## GMFB (Glia maturation factor) in Gallus gallus

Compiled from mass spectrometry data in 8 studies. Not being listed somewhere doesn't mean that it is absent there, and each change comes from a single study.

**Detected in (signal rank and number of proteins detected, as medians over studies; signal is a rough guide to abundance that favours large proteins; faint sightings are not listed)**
  chondrogenic micromass culture  no. 570 of 5900 (1 study)
  midbrain  no. 780 of 5800 (1 study)
  brain  no. 950 of 6300 (1 study)
  DT40 cells  no. 900 of 5100 (2 studies, 640 to 1100)
  liver  no. 1300 of 5300 (1 study)
  bursa of Fabricius (Gallus gallus with Reticuloendotheliosis virus)  no. 3400 of 5600 (1 study)

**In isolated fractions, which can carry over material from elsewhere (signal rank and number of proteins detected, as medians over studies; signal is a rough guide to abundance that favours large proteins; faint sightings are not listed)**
  DT40 cells, chromatin  no. 1100 of 5700 (1 study)

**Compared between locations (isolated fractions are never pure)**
  Gallus gallus embryo cells; migrasomes (trypsin) vs cell body: 1.4-fold lower (n=2)